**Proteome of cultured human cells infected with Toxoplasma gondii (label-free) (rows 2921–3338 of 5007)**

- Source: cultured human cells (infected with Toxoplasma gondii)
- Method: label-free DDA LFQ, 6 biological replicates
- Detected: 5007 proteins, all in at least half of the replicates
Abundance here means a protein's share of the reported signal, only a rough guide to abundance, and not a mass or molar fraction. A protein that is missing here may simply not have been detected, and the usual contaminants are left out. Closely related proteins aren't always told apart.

CTBP2 (C-terminal-binding protein 2): 23 ppm; GBA1 (Lysosomal acid glucosylceramidase): 23 ppm; TGGT1_224460 (Putative aminopeptidase n) from Toxoplasma gondii: 23 ppm; HSPE1-MOB4 (10 kDa heat shock protein, mitochondrial): 23 ppm; EP400 (E1A-binding protein p400): 23 ppm; MIPEP (Mitochondrial intermediate peptidase): 23 ppm; THOC5 (THO complex subunit 5): 23 ppm; TCEAL4 (Transcription elongation factor A protein-like 4): 23 ppm.
PRIM2 (DNA primase large subunit): 23 ppm; TIMELESS (Protein timeless homolog): 23 ppm; FAHD1 (Oxaloacetate tautomerase FAHD1, mitochondrial): 22 ppm; MED4 (Mediator of RNA polymerase II transcription subunit 4): 22 ppm; ALDH1L2 (Mitochondrial 10-formyltetrahydrofolate dehydrogenase): 22 ppm; CPSF1 (Cleavage and polyadenylation specificity factor subunit 1): 22 ppm; TGGT1_321620 (Dynamin-related protein DRPB) from Toxoplasma gondii: 22 ppm; TGGT1_223410 (Putative eukaryotic initiation factor-4E) from Toxoplasma gondii: 22 ppm.
OTUD6B (Deubiquitinase OTUD6B): 22 ppm; TGGT1_318160 (MSP (Major sperm protein) domain-containing protein) from Toxoplasma gondii: 22 ppm; DPF2 (Zinc finger protein ubi-d4): 22 ppm; SEC24C (Protein transport protein Sec24C): 22 ppm; GID8 (Glucose-induced degradation protein 8 homolog): 22 ppm; SPG7 (Mitochondrial inner membrane m-AAA protease component paraplegin): 22 ppm, found in 4 of 6; AGFG1 (Arf-GAP domain and FG repeat-containing protein 1): 22 ppm, found in 5 of 6; RNF113A (E3 ubiquitin-protein ligase RNF113A): 22 ppm.
MKRN2 (E3 ubiquitin-protein ligase makorin-2): 22 ppm; TGGT1_228190 (Putative eukaryotic initiation factor-3, subunit 5) from Toxoplasma gondii: 22 ppm; PREP (Prolyl endopeptidase): 22 ppm; TGGT1_275690 (Putative ClpB) from Toxoplasma gondii: 22 ppm; NDRG1 (Protein NDRG1): 22 ppm; NLN (Neurolysin, mitochondrial): 22 ppm; TGGT1_248740 (Uncharacterized protein) from Toxoplasma gondii: 22 ppm; SDE2 (Splicing regulator SDE2): 22 ppm.
SMARCD1 (SWI/SNF-related matrix-associated actin-dependent regulator of chromatin subfamily D member 1): 22 ppm; DCAF16 (DDB1- and CUL4-associated factor 16): 22 ppm; COPS5 (COP9 signalosome complex subunit 5): 22 ppm; TUBGCP2 (Gamma-tubulin complex component 2): 22 ppm; PTPRF (Receptor-type tyrosine-protein phosphatase F): 22 ppm; NHERF2 (Na(+)/H(+) exchange regulatory cofactor NHE-RF2): 22 ppm; TGGT1_247470 (Nucleolar protein 56) from Toxoplasma gondii: 22 ppm; SARS2 (Serine--tRNA ligase, mitochondrial): 22 ppm.
CHRAC1 (Chromatin accessibility complex protein 1): 22 ppm; PPM1A (Protein phosphatase 1A): 22 ppm; ARIH1 (E3 ubiquitin-protein ligase ARIH1): 22 ppm; SCAF1 (Splicing factor, arginine/serine-rich 19): 22 ppm; AURKAIP1 (Small ribosomal subunit protein mS38): 22 ppm; TGGT1_252290 (Importin subunit alpha) from Toxoplasma gondii: 22 ppm; TP53BP2 (Apoptosis-stimulating of p53 protein 2): 22 ppm; TGGT1_280600 (Histidine--tRNA ligase, cytoplasmic) from Toxoplasma gondii: 22 ppm.
TGGT1_285510 (CHCH domain-containing protein) from Toxoplasma gondii: 22 ppm; PPP6R1 (Serine/threonine-protein phosphatase 6 regulatory subunit 1): 22 ppm; ARID2 (AT-rich interactive domain-containing protein 2): 22 ppm; SH3BGRL3 (SH3 domain-binding glutamic acid-rich-like protein 3): 22 ppm, found in 5 of 6; INTS14 (Integrator complex subunit 14): 22 ppm; TPD52 (Tumor protein D52): 22 ppm; TRIM26 (Tripartite motif-containing protein 26): 22 ppm; OSBP (Oxysterol-binding protein 1): 22 ppm.
LAMTOR4 (Ragulator complex protein LAMTOR4): 22 ppm; SPDL1 (Protein Spindly): 22 ppm; ZCCHC8 (Zinc finger CCHC domain-containing protein 8): 22 ppm; YAP1 (Transcriptional coactivator YAP1): 22 ppm; GEMIN6 (Gem-associated protein 6): 22 ppm; BRK1 (Protein BRICK1): 22 ppm; TGGT1_216650 (S15 sporozoite-expressed protein) from Toxoplasma gondii: 21 ppm; LUZP1 (Leucine zipper protein 1): 21 ppm.
CYB5R1 (NADH-cytochrome b5 reductase 1): 21 ppm; TGGT1_217680 (Uncharacterized protein) from Toxoplasma gondii: 21 ppm; DPH5 (Diphthine methyl ester synthase): 21 ppm; PPWD1 (Peptidylprolyl isomerase domain and WD repeat-containing protein 1): 21 ppm; PPP2R1B (Serine/threonine-protein phosphatase 2A 65 kDa regulatory subunit A beta isoform): 21 ppm; MTCH1 (Mitochondrial carrier homolog 1): 21 ppm; A0A1W2PRB8 (Cofactor required for Sp1 transcriptional activation subunit 6): 21 ppm; PTK7 (Inactive tyrosine-protein kinase 7): 21 ppm.
TGGT1_273960 (Chaperonin GroS protein) from Toxoplasma gondii: 21 ppm; TGGT1_280380 (poly(ADP-ribose) glycohydrolase) from Toxoplasma gondii: 21 ppm; DAXX (Death domain-associated protein 6): 21 ppm; TGGT1_251930 (Enoyl-acyl carrier reductase ENR) from Toxoplasma gondii: 21 ppm; BDH2 (Dehydrogenase/reductase SDR family member 6): 21 ppm; TGGT1_248810 (Nuclear factor NF7) from Toxoplasma gondii: 21 ppm; PDCD6 (Programmed cell death protein 6): 21 ppm; PPIL2 (RING-type E3 ubiquitin-protein ligase PPIL2): 21 ppm.
TGGT1_246130 (Serpin (Serine proteinase inhibitor) superfamily protein) from Toxoplasma gondii: 21 ppm; SEC24B (Protein transport protein Sec24B): 21 ppm; GSK3A (Glycogen synthase kinase-3 alpha): 21 ppm; CAST (Calpastatin): 21 ppm; TBC1D10B (TBC1 domain family member 10B): 21 ppm; NDUFAF1 (Complex I intermediate-associated protein 30, mitochondrial): 21 ppm, found in 4 of 6; TGGT1_278870 (Myosin F) from Toxoplasma gondii: 21 ppm; MRPS24 (Small ribosomal subunit protein uS3m): 21 ppm.
CC2D1A (Coiled-coil and C2 domain-containing protein 1A): 21 ppm; HSPB1 (Heat shock protein beta-1): 21 ppm; PPP3CA/PPP3CB (Protein phosphatase 3 catalytic subunit alpha): 21 ppm; ABCD3 (ATP-binding cassette sub-family D member 3): 21 ppm; SMC5 (Structural maintenance of chromosomes protein 5): 21 ppm; TCAF1 (TRPM8 channel-associated factor 1): 21 ppm; SEPTIN8 (Septin-8): 21 ppm; MTHFS (5-formyltetrahydrofolate cyclo-ligase): 21 ppm.
BAZ2A (Bromodomain adjacent to zinc finger domain protein 2A): 21 ppm; ADPRS (ADP-ribosylhydrolase ARH3): 21 ppm; STX12 (Syntaxin-12): 21 ppm; TGGT1_313410 (Proteasome 26S regulatory subunit) from Toxoplasma gondii: 21 ppm; PHF10 (PHD finger protein 10): 21 ppm; TGGT1_315270 (Uncharacterized protein) from Toxoplasma gondii: 21 ppm; VPS45 (Vacuolar protein sorting-associated protein 45): 21 ppm; RCL1 (RNA 3'-terminal phosphate cyclase-like protein): 21 ppm.
TGGT1_311230 (Transmembrane protein) from Toxoplasma gondii: 21 ppm, found in 5 of 6; HIGD1A (HIG1 domain family member 1A, mitochondrial): 21 ppm; ABCB10 (ATP-binding cassette sub-family B member 10, mitochondrial): 21 ppm; AAMDC (Mth938 domain-containing protein): 21 ppm; AGA (N(4)-(beta-N-acetylglucosaminyl)-L-asparaginase): 21 ppm; DRG2 (Developmentally-regulated GTP-binding protein 2): 21 ppm; GTF2A1 (Transcription initiation factor IIA subunit 1): 21 ppm; INTS7 (Integrator complex subunit 7): 21 ppm, found in 3 of 6.
TGGT1_300280 (Sm protein B) from Toxoplasma gondii: 21 ppm; DDA1 (DET1- and DDB1-associated protein 1): 21 ppm; AK6 (Adenylate kinase isoenzyme 6): 21 ppm; TMEM205 (Transmembrane protein 205): 21 ppm; TGGT1_269442 (Calmodulin) from Toxoplasma gondii: 21 ppm; NSD2 (Histone-lysine N-methyltransferase NSD2): 21 ppm; HIRIP3 (HIRA-interacting protein 3): 21 ppm; PEX14 (Peroxisomal membrane protein PEX14): 21 ppm.
TXN2 (Thioredoxin, mitochondrial): 21 ppm; RRP36 (Ribosomal RNA processing protein 36 homolog): 21 ppm; VPS25 (Vacuolar protein-sorting-associated protein 25): 21 ppm; TGGT1_263080 (Uncharacterized protein) from Toxoplasma gondii: 20 ppm; EMC3 (ER membrane protein complex subunit 3): 20 ppm; MLF2 (Myeloid leukemia factor 2): 20 ppm; BTAF1 (TATA-binding protein-associated factor 172): 20 ppm; DNAJC10 (DnaJ homolog subfamily C member 10): 20 ppm.
POLA2 (DNA polymerase alpha subunit B): 20 ppm; ATF1 (Cyclic AMP-dependent transcription factor ATF-1): 20 ppm; PIP4K2C (Phosphatidylinositol 5-phosphate 4-kinase type-2 gamma): 20 ppm; HACL1 (2-hydroxyacyl-CoA lyase 1): 20 ppm; TPP1 (Tripeptidyl-peptidase 1): 20 ppm; PEA15 (Astrocytic phosphoprotein PEA-15): 20 ppm; RBM6 (RNA-binding protein 6): 20 ppm; GINS2 (DNA replication complex GINS protein PSF2): 20 ppm.
TRIAP1 (TP53-regulated inhibitor of apoptosis 1): 20 ppm; TGGT1_318310 (Transketolase) from Toxoplasma gondii: 20 ppm; RBMXL1 (RNA binding motif protein, X-linked-like-1): 20 ppm; TGGT1_262040 (Eukaryotic translation initiation factor 3 subunit K) from Toxoplasma gondii: 20 ppm; RPP25L (Ribonuclease P protein subunit p25-like protein): 20 ppm; OSGEP (tRNA N6-adenosine threonylcarbamoyltransferase): 20 ppm; NBN (Nibrin): 20 ppm; WDR6 (tRNA (34-2'-O)-methyltransferase regulator WDR6): 20 ppm.
TGGT1_286590 (Microtubule associated protein SPM2) from Toxoplasma gondii: 20 ppm; TGGT1_226570 (Uncharacterized protein) from Toxoplasma gondii: 20 ppm; DRAP1 (Dr1-associated corepressor): 20 ppm; TGGT1_217570 (Ribosomal protein RPS27) from Toxoplasma gondii: 20 ppm; LSM1 (U6 snRNA-associated Sm-like protein LSm1): 20 ppm, found in 5 of 6; SCAF11 (Protein SCAF11): 20 ppm; TGGT1_319340 (Kelch motif protein) from Toxoplasma gondii: 20 ppm, found in 5 of 6; NDUFAB1 (Acyl carrier protein, mitochondrial): 20 ppm.
CTSC (Dipeptidyl peptidase 1): 20 ppm; BPNT2 (Golgi-resident adenosine 3',5'-bisphosphate 3'-phosphatase): 20 ppm; RTN3 (Reticulon-3): 20 ppm; ASPSCR1 (Tether containing UBX domain for GLUT4): 20 ppm; PIR (Pirin): 20 ppm; CHCHD6 (MICOS complex subunit MIC25): 20 ppm; SEC61G (Protein transport protein Sec61 subunit gamma): 20 ppm; CCNA2 (Cyclin-A2): 20 ppm.
RHOG (Rho-related GTP-binding protein RhoG): 20 ppm; USP19 (Ubiquitin carboxyl-terminal hydrolase): 20 ppm; THYN1 (Thymocyte nuclear protein 1): 20 ppm; S100A10 (Protein S100-A10): 20 ppm; ELP2 (Elongator complex protein 2): 20 ppm; TGGT1_203600 (Transmembrane protein) from Toxoplasma gondii: 20 ppm; TGGT1_223590 (proteasome endopeptidase complex) from Toxoplasma gondii: 20 ppm; RAB35 (Ras-related protein Rab-35): 20 ppm.
RMDN3 (Regulator of microtubule dynamics protein 3): 20 ppm; HARS2 (Histidine--tRNA ligase, mitochondrial): 20 ppm; GPX1 (Glutathione peroxidase 1): 20 ppm; CAPN2 (Calpain-2 catalytic subunit): 20 ppm; NDFIP2 (NEDD4 family-interacting protein 2): 20 ppm; MPRIP (Myosin phosphatase Rho-interacting protein): 20 ppm; TLK2 (Serine/threonine-protein kinase tousled-like 2): 20 ppm; UBA3 (NEDD8-activating enzyme E1 catalytic subunit): 20 ppm.
TRMT1 (tRNA (guanine(26)-N(2))-dimethyltransferase): 20 ppm; CIAO1 (Probable cytosolic iron-sulfur protein assembly protein CIAO1): 20 ppm; SLC38A2 (Sodium-coupled neutral amino acid symporter 2): 20 ppm; MT-CO2 (Cytochrome c oxidase subunit 2): 20 ppm; SSR3 (Translocon-associated protein subunit gamma): 20 ppm; NPTN (Neuroplastin): 20 ppm; TGGT1_258060 (Putative myosin heavy chain) from Toxoplasma gondii: 20 ppm; TSEN34 (tRNA-splicing endonuclease subunit Sen34): 20 ppm.
FN3KRP (Ketosamine-3-kinase): 20 ppm; GCLC (Glutamate--cysteine ligase catalytic subunit): 20 ppm; NUSAP1 (Nucleolar and spindle-associated protein 1): 20 ppm; PTBP2 (Polypyrimidine tract-binding protein 2): 20 ppm; ARPP19 (cAMP-regulated phosphoprotein 19): 20 ppm; MAVS (Mitochondrial antiviral-signaling protein): 20 ppm; TGGT1_263520 (Microtubule associated protein SPM1) from Toxoplasma gondii: 20 ppm; KIF1A (Kinesin-like protein KIF1A): 20 ppm.
TGGT1_290160 (Putative sortilin) from Toxoplasma gondii: 20 ppm; PRPF38A (Pre-mRNA-splicing factor 38A): 20 ppm; TGGT1_203990 (Rhoptry protein ROP12) from Toxoplasma gondii: 20 ppm; TGGT1_253290 (valine--tRNA ligase) from Toxoplasma gondii: 20 ppm; HMGN4 (High mobility group nucleosome-binding domain-containing protein 4): 20 ppm; ALDH16A1 (Aldehyde dehydrogenase family 16 member A1): 20 ppm; GTF3C3 (General transcription factor 3C polypeptide 3): 19 ppm; SRBD1 (S1 RNA-binding domain-containing protein 1): 19 ppm.
MOV10 (Helicase MOV-10): 19 ppm; LAGE3 (EKC/KEOPS complex subunit LAGE3): 19 ppm; NSMCE3 (Non-structural maintenance of chromosomes element 3 homolog): 19 ppm; PAIP2 (Polyadenylate-binding protein-interacting protein 2): 19 ppm; RAI14 (Ankycorbin): 19 ppm; KCTD5 (BTB/POZ domain-containing protein KCTD5): 19 ppm; KYAT3 (Kynurenine--oxoglutarate transaminase 3): 19 ppm; HPF1 (Histone PARylation factor 1): 19 ppm.
MTARC1 (Mitochondrial amidoxime-reducing component 1): 19 ppm; OCRL (Inositol polyphosphate 5-phosphatase OCRL): 19 ppm; ILVBL (2-hydroxyacyl-CoA lyase 2): 19 ppm; SUGP1 (SURP and G-patch domain-containing protein 1): 19 ppm; SRSF8 (Serine/arginine-rich splicing factor 8): 19 ppm; NUDT19 (Acyl-coenzyme A diphosphatase NUDT19): 19 ppm; CDK6 (Cyclin-dependent kinase 6): 19 ppm; FAF1 (FAS-associated factor 1): 19 ppm.
PM20D2 (Xaa-Arg dipeptidase): 19 ppm; TGGT1_262050 (Rhoptry kinase family protein ROP39) from Toxoplasma gondii: 19 ppm; TGGT1_262380 (Elongation factor Tu) from Toxoplasma gondii: 19 ppm; TGGT1_305050 (Calmodulin) from Toxoplasma gondii: 19 ppm; NSRP1 (Nuclear speckle splicing regulatory protein 1): 19 ppm; POLR2I (DNA-directed RNA polymerase II subunit RPB9): 19 ppm; EIF2B4 (Translation initiation factor eIF2B subunit delta): 19 ppm; RMDN1 (Regulator of microtubule dynamics protein 1): 19 ppm.
SEC23B (Protein transport protein Sec23B): 19 ppm; KLF16 (Krueppel-like factor 16): 19 ppm; NRDC (Nardilysin): 19 ppm; POLE (DNA polymerase epsilon catalytic subunit A): 19 ppm; RANBP9 (Ran-binding protein 9): 19 ppm; CSTF2T (Cleavage stimulation factor subunit 2 tau variant): 19 ppm; PLS1 (Plastin-1): 19 ppm; EIF4E2 (Eukaryotic translation initiation factor 4E type 2): 19 ppm.
HACD2 (Very-long-chain (3R)-3-hydroxyacyl-CoA dehydratase 2): 19 ppm, found in 5 of 6; SHPK (Sedoheptulokinase): 19 ppm; APIP (Methylthioribulose-1-phosphate dehydratase): 19 ppm; METTL13 (eEF1A lysine and N-terminal methyltransferase): 19 ppm; OTUD5 (OTU domain-containing protein 5): 19 ppm; BROX (BRO1 domain-containing protein BROX): 19 ppm; DCP1A (mRNA-decapping enzyme 1A): 19 ppm; TGGT1_293360 (Uncharacterized protein) from Toxoplasma gondii: 19 ppm.
FHOD1 (FH1/FH2 domain-containing protein 1): 19 ppm; DTD1 (D-aminoacyl-tRNA deacylase 1): 19 ppm; CUTC (Copper homeostasis protein cutC homolog): 19 ppm; MYCBP2 (E3 ubiquitin-protein ligase MYCBP2): 19 ppm; COMMD9 (COMM domain-containing protein 9): 19 ppm; TMEM43 (Transmembrane protein 43): 19 ppm; ROMO1 (Reactive oxygen species modulator 1): 19 ppm; INA (Alpha-internexin): 19 ppm.
EPN1 (Epsin-1): 19 ppm; TERF2 (Telomeric repeat-binding factor 2): 19 ppm; CSNK1A1 (Casein kinase I isoform alpha): 19 ppm; TGGT1_249990 (Microtubule-binding protein) from Toxoplasma gondii: 19 ppm; RPUSD2 (Pseudouridylate synthase RPUSD2): 19 ppm; SMARCB1 (SWI/SNF-related matrix-associated actin-dependent regulator of chromatin subfamily B member 1): 19 ppm; TGGT1_247220 (Nudix-type motif 9 isoform a family protein) from Toxoplasma gondii: 19 ppm; ZC3HC1 (Zinc finger C3HC-type protein 1): 19 ppm.
KIF20A (Kinesin-like protein KIF20A): 18 ppm; GPRASP2 (G-protein coupled receptor-associated sorting protein 2): 18 ppm; TGGT1_221470 (Uncharacterized protein) from Toxoplasma gondii: 18 ppm; ANXA4 (Annexin A4): 18 ppm; RAD18 (E3 ubiquitin-protein ligase RAD18): 18 ppm; POLR2L (DNA-directed RNA polymerases I, II, and III subunit RPABC5): 18 ppm; NCKAP1 (Nck-associated protein 1): 18 ppm; TGGT1_239500 (Proteasome subunit alpha type) from Toxoplasma gondii: 18 ppm.
ABRACL (Costars family protein ABRACL): 18 ppm, found in 5 of 6; PATL1 (Protein PAT1 homolog 1): 18 ppm; USP16 (Ubiquitin carboxyl-terminal hydrolase 16): 18 ppm; CGGBP1 (CGG triplet repeat-binding protein 1): 18 ppm; CPT2 (Carnitine O-palmitoyltransferase 2, mitochondrial): 18 ppm; YJU2 (Splicing factor YJU2): 18 ppm; TGGT1_251540 (Dense granule protein GRA9) from Toxoplasma gondii: 18 ppm; OXA1L (Mitochondrial inner membrane protein OXA1L): 18 ppm.
STX18 (Syntaxin-18): 18 ppm; MTIF2 (Translation initiation factor IF-2, mitochondrial): 18 ppm; VPS72 (Vacuolar protein sorting-associated protein 72 homolog): 18 ppm; ZNF346 (Zinc finger protein 346): 18 ppm; STT3B (Dolichyl-diphosphooligosaccharide--protein glycosyltransferase subunit STT3B): 18 ppm; POLR3D (DNA-directed RNA polymerase III subunit RPC4): 18 ppm; TXNRD2 (Thioredoxin reductase 2, mitochondrial): 18 ppm; IPO9 (Importin-9): 18 ppm.
TSSC4 (U5 small nuclear ribonucleoprotein TSSC4): 18 ppm; XPNPEP3 (Xaa-Pro aminopeptidase 3): 18 ppm; GEMIN2 (Gem-associated protein 2): 18 ppm; GTF2E1 (General transcription factor IIE subunit 1): 18 ppm; PVR (Poliovirus receptor): 18 ppm; HAGH (Hydroxyacylglutathione hydrolase, mitochondrial): 18 ppm; ALDH3A2 (Aldehyde dehydrogenase family 3 member A2): 18 ppm; CHID1 (Chitinase domain-containing protein 1): 18 ppm.
ELP1 (Elongator complex protein 1): 18 ppm; GCDH (Glutaryl-CoA dehydrogenase, mitochondrial): 18 ppm; ARL2BP (ADP-ribosylation factor-like protein 2-binding protein): 18 ppm; PHF8 (Histone lysine demethylase PHF8): 18 ppm; INTS3 (Integrator complex subunit 3): 18 ppm; GCAT (2-amino-3-ketobutyrate coenzyme A ligase, mitochondrial): 18 ppm; PSMG4 (Proteasome assembly chaperone 4): 18 ppm; TAF4 (Transcription initiation factor TFIID subunit 4): 18 ppm.
PPP6C (Serine/threonine-protein phosphatase 6 catalytic subunit): 18 ppm; TGGT1_202370 (T-complex protein 1 subunit epsilon) from Toxoplasma gondii: 18 ppm; SCAMP2 (Secretory carrier-associated membrane protein 2): 18 ppm; FTO (Alpha-ketoglutarate-dependent dioxygenase FTO): 18 ppm; HAUS6 (HAUS augmin-like complex subunit 6): 18 ppm, found in 5 of 6; SETD1A (Histone-lysine N-methyltransferase SETD1A): 18 ppm; TSR2 (Pre-rRNA-processing protein TSR2 homolog): 18 ppm; ARHGEF2 (Rho guanine nucleotide exchange factor 2): 18 ppm.
PUS1 (Pseudouridylate synthase 1 homolog): 18 ppm; SZRD1 (SUZ RNA-binding domain-containing): 18 ppm; ARMC1 (Armadillo repeat-containing protein 1): 18 ppm; BMI1 (Polycomb complex protein BMI-1): 18 ppm; DCPS (m7GpppX diphosphatase): 18 ppm; WBP2 (WW domain-binding protein 2): 18 ppm; OSTF1 (Osteoclast-stimulating factor 1): 18 ppm; BAX (Apoptosis regulator BAX): 18 ppm.
WDR26 (WD repeat-containing protein 26): 18 ppm; VPS29 (Vacuolar protein sorting-associated protein 29): 18 ppm; MYO1B (Unconventional myosin-Ib): 18 ppm; NQO2 (Ribosyldihydronicotinamide dehydrogenase [quinone]): 18 ppm; ACBD6 (Acyl-CoA-binding domain-containing protein 6): 18 ppm; THOC6 (THO complex subunit 6): 18 ppm; MAGT1 (Dolichyl-diphosphooligosaccharide--protein glycosyltransferase subunit MAGT1): 18 ppm; CFAP20 (Cilia- and flagella-associated protein 20): 18 ppm.
USP36 (Ubiquitin carboxyl-terminal hydrolase 36): 17 ppm; BRCC3 (Lys-63-specific deubiquitinase BRCC36): 17 ppm; FLNC (Filamin-C): 17 ppm; MPP1 (55 kDa erythrocyte membrane protein): 17 ppm; TGGT1_252220 (Hsp70-Hsp90 organising protein) from Toxoplasma gondii: 17 ppm; TGGT1_265330 (Putative cell-cycle-associated protein kinase GSK) from Toxoplasma gondii: 17 ppm; TGGT1_210840 (arginine--tRNA ligase) from Toxoplasma gondii: 17 ppm; CHMP4A (Charged multivesicular body protein 4a): 17 ppm.
DCAF1 (DDB1- and CUL4-associated factor 1): 17 ppm; EMC8 (ER membrane protein complex subunit 8): 17 ppm; UTP25 (U3 small nucleolar RNA-associated protein 25 homolog): 17 ppm; CREG1 (Protein CREG1): 17 ppm; POLD3 (DNA polymerase delta subunit 3): 17 ppm; EGLN1 (Egl nine homolog 1): 17 ppm; RSRC2 (Arginine/serine-rich coiled-coil protein 2): 17 ppm; ZBTB10 (Zinc finger and BTB domain-containing protein 10): 17 ppm.
HMG20A (High mobility group protein 20A): 17 ppm; GOLGA5 (Golgin subfamily A member 5): 17 ppm; VAMP2 (Vesicle-associated membrane protein 2): 17 ppm; MRPL21 (Large ribosomal subunit protein bL21m): 17 ppm; DAG1 (Dystroglycan 1): 17 ppm; VPS26A (Vacuolar protein sorting-associated protein 26A): 17 ppm; SCPEP1 (Retinoid-inducible serine carboxypeptidase): 17 ppm; STXBP3 (Syntaxin-binding protein 3): 17 ppm.
GSTM3 (Glutathione S-transferase Mu 3): 17 ppm; GSK3B (Glycogen synthase kinase-3 beta): 17 ppm; FOXK2 (Forkhead box protein K2): 17 ppm; RCC1L (RCC1-like G exchanging factor-like protein): 17 ppm; TGGT1_232130 (Uncharacterized protein) from Toxoplasma gondii: 17 ppm; TGGT1_239752 (N-acetylgalactosaminide beta-1,3-galactosyltransferase) from Toxoplasma gondii: 17 ppm; RAP1GDS1 (Rap1 GTPase-GDP dissociation stimulator 1): 17 ppm; LSR (Lipolysis-stimulated lipoprotein receptor): 17 ppm.
MYH14 (Myosin-14): 17 ppm; ARID3B (AT-rich interactive domain-containing protein 3B): 17 ppm; RAB3GAP2 (Rab3 GTPase-activating protein non-catalytic subunit): 17 ppm; EMC10 (ER membrane protein complex subunit 10): 17 ppm; TGGT1_219140 (EF-1 guanine nucleotide exchange domain-containing protein) from Toxoplasma gondii: 17 ppm; COX17 (Cytochrome c oxidase copper chaperone): 17 ppm; AQR (RNA helicase aquarius): 17 ppm; THOC7 (THO complex subunit 7): 17 ppm.
BOD1 (Biorientation of chromosomes in cell division protein 1): 17 ppm; NRGN (Neurogranin): 17 ppm; ZNF830 (Zinc finger protein 830): 17 ppm; CLCC1 (Chloride channel CLIC-like protein 1): 17 ppm; ECHDC1 (Ethylmalonyl-CoA decarboxylase): 17 ppm; ASRGL1 (Isoaspartyl peptidase/L-asparaginase): 17 ppm; SREK1 (Splicing regulatory glutamine/lysine-rich protein 1): 17 ppm; PTER (N-acetyltaurine hydrolase): 17 ppm.
TIMM29 (Mitochondrial import inner membrane translocase subunit Tim29): 17 ppm; VPS13C (Intermembrane lipid transfer protein VPS13C): 17 ppm; TGGT1_306650 (DUF6827 domain-containing protein) from Toxoplasma gondii: 17 ppm; GGA1 (ADP-ribosylation factor-binding protein GGA1): 17 ppm; PITHD1 (PITH domain-containing protein 1): 17 ppm; IKBKG (NF-kappa-B essential modulator): 17 ppm; ATAD3B (ATPase family AAA domain-containing protein 3B): 17 ppm; SURF2 (Surfeit locus protein 2): 17 ppm.
DNPEP (Aspartyl aminopeptidase): 17 ppm; PPP4R3A (Serine/threonine-protein phosphatase 4 regulatory subunit 3A): 16 ppm; WRNIP1 (ATPase WRNIP1): 16 ppm, found in 5 of 6; TGGT1_224350A (Putative aminopeptidase N) from Toxoplasma gondii: 16 ppm; ARHGEF1 (Rho guanine nucleotide exchange factor 1): 16 ppm; PPP6R3 (Serine/threonine-protein phosphatase 6 regulatory subunit 3): 16 ppm; TGGT1_220240 (Transmembrane protein) from Toxoplasma gondii: 16 ppm; TGGT1_249180 (Bifunctional dihydrofolate reductase-thymidylate synthase) from Toxoplasma gondii: 16 ppm.
TGGT1_273870 (SWI2/SNF2 ISWI-like (AT hook)) from Toxoplasma gondii: 16 ppm, found in 5 of 6; TGGT1_293340 (Putative ran binding family protein 1) from Toxoplasma gondii: 16 ppm; NT5C3A (Cytosolic 5'-nucleotidase 3A): 16 ppm; RNF214 (RING finger protein 214): 16 ppm; GMNN (Geminin): 16 ppm; TGGT1_279380 (Uncharacterized protein) from Toxoplasma gondii: 16 ppm; SMAP1 (Stromal membrane-associated protein 1): 16 ppm; SLC4A2 (Anion exchange protein 2): 16 ppm.
MAP3K7 (Mitogen-activated protein kinase kinase kinase 7): 16 ppm; KAT7 (Histone acetyltransferase KAT7): 16 ppm; POLR3C (DNA-directed RNA polymerase III subunit RPC3): 16 ppm; NCAPD3 (Condensin-2 complex subunit D3): 16 ppm; CEP55 (Centrosomal protein of 55 kDa): 16 ppm; RAB9A (Ras-related protein Rab-9A): 16 ppm; GOPC (Golgi-associated PDZ and coiled-coil motif-containing protein): 16 ppm; COX7A2L (Cytochrome c oxidase subunit 7A2-like, mitochondrial): 16 ppm, found in 5 of 6.
MSI1 (RNA-binding protein Musashi homolog 1): 16 ppm, found in 5 of 6; NLE1 (Notchless protein homolog 1): 16 ppm; GRN (Progranulin): 16 ppm; SPC25 (Kinetochore protein Spc25): 16 ppm; NUB1 (NEDD8 ultimate buster 1): 16 ppm; CNOT2 (CCR4-NOT transcription complex subunit 2): 16 ppm; MPP2 (MAGUK p55 subfamily member 2): 16 ppm, found in 5 of 6; SBNO1 (Protein strawberry notch homolog 1): 16 ppm.
PAK1IP1 (p21-activated protein kinase-interacting protein 1): 16 ppm; SESN2 (Sestrin-2): 16 ppm; TOX4 (TOX high mobility group box family member 4): 16 ppm; ERVK3-1 (Endogenous retrovirus group K3 member 1): 16 ppm; TGGT1_313010 (RNA helicase) from Toxoplasma gondii: 16 ppm; KIFC1 (Kinesin-like protein KIFC1): 16 ppm; TGGT1_297880 (Dense granule protein DG32) from Toxoplasma gondii: 16 ppm; MYEF2 (Myelin expression factor 2): 16 ppm.
CHEK1 (Serine/threonine-protein kinase Chk1): 16 ppm; ECSIT (Evolutionarily conserved signaling intermediate in Toll pathway, mitochondrial): 16 ppm.